Clptm1l – Lipid scramblase CLPTM1L, Rattus norvegicus [D4A416]

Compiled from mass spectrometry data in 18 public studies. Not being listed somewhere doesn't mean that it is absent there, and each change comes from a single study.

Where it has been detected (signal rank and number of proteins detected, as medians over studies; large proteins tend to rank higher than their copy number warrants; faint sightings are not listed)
- INS-1E cells  #3000 of 10000 (1 study)
- RCS cells  #1800 of 3400 (1 study)
- liver  #2500 of 5900 (2 studies, 2300 to 2700)
- prostate  #2000 of 3900 (1 study)
- cardiac fibroblasts  #1900 of 2800 (1 study)
- bone marrow mesenchymal stromal cells  #3200 of 7300 (1 study)
- submandibular gland  #2700 of 4700 (1 study)
- cultured neuronal cells  #3100 of 6300 (1 study)
- neurointermediate lobe of pituitary  #3900 of 7400 (2 studies, 3100 to 4800)
- primitive heart tube  #4100 of 7100 (1 study)
- heart primordium  #4200 of 7200 (1 study)
- NR8383 cells  #4000 of 6000 (1 study)

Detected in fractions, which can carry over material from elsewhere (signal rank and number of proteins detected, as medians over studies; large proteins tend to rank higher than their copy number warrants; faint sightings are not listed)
- L6 myoblasts, membranes  #870 of 6200 (1 study)
- liver, microsomes  #1200 of 5400 (1 study)
- INS-1E cells, membranes  #1600 of 9300 (1 study)

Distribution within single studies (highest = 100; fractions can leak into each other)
- fractions of INS-1E cells: membranes 100, whole 44, nucleus 24

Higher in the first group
- neonatal rat ventricular myocytes in culture | Tbx18 transduction vs GFP transduction | 1.3x (n=5)

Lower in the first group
- rat INS-1E insulinoma cells | thapsigargin 200 nM (16 h) vs untreated | 1.5x (n=2)
- rat INS-1E insulinoma cells | thapsigargin 200 nM (24 h) vs untreated | 1.7x (n=2)
- membrane-enriched fraction of rat L6 myoblast cell line differentiated into myotubes | 3 days of differentiation vs undifferentiated myoblasts | 1.5x (n=3)
- membrane-enriched fraction of rat L6 myoblast cell line differentiated into myotubes | 7-day myotubes vs undifferentiated myoblasts | 2x (n=3)

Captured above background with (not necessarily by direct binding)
- streptavidin pull-downs of pacSph-labelled sphingolipid-protein complexes from Sgpl1-knockout rat Ins1E cells | UV crosslinking vs no UV, after pacSph labelling | 3.6x (n=4, technical repeats)

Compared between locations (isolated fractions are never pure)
- Rattus norvegicus | cardiac fibroblasts vs cardiomyocytes | 1.9x higher (n=3)
- Rattus norvegicus INS-1E cells | membrane fraction vs total lysate | 1.8x higher (n=3)
- Rattus norvegicus INS-1E cells | nucleus vs total lysate | 1.9x lower (n=3)